**MRPL50 Large ribosomal subunit protein bL9m, Saccharomyces cerevisiae**

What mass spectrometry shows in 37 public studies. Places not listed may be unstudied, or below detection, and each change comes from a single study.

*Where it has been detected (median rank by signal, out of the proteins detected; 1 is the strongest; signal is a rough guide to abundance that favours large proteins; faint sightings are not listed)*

- colonies  no. 1500 of 2500 (1 study)
- meiotic cells  no. 1500 of 2600 (1 study)
- cultured cells  no. 1800 of 3600 (30 studies, middle half 1600 to 2200)

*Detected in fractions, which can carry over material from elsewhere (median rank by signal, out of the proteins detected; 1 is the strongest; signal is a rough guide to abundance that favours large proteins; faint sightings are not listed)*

- cultured cells, mitochondria  no. 390 of 2800 (3 studies, 370 to 650)
- cultured cells, 3,000 g pellet  no. 580 of 3900 (1 study)
- cultured cells, 1,000 g pellet  no. 760 of 3900 (1 study)
- cultured cells, nucleus  no. 790 of 3300 (1 study)

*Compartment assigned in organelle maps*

- mitochondrion  yeast cells

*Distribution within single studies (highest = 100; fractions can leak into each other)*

- fractions of cultured cells: 3,000 g pellet 100, 1,000 g pellet 72, 6,000 g pellet 26, 12,000 g pellet 2

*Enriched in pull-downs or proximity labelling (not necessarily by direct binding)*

- FLAG-tagged Jlp2 pull-down vs HA-tagged Jlp2 control, in anti-FLAG pull-downs from Saccharomyces cerevisiae cells: 17x (n=4)